## B2RDP6 (cDNA, FLJ96709, highly similar to Homo sapiens glutamate rich WD repeat protein GRWD (GRWD), mRNA) in Homo sapiens

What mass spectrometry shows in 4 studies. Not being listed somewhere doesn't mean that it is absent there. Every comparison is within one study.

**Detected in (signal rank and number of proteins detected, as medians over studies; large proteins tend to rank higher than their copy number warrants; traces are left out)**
hTERT-BJ-5ta fibroblasts	no. 1600 of 2300 (1 study)
craniopharyngioma	no. 2800 of 5300 (1 study)
coronary artery smooth muscle cells	no. 2600 of 3800 (1 study)

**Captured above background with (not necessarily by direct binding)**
chromatin immunoprecipitates from doxycycline-induced human H9-TCF7L1 embryonic stem cells; anti-FLAG (FLAG-TCF7L1) pull-down vs IgG control: 26-fold (n=3)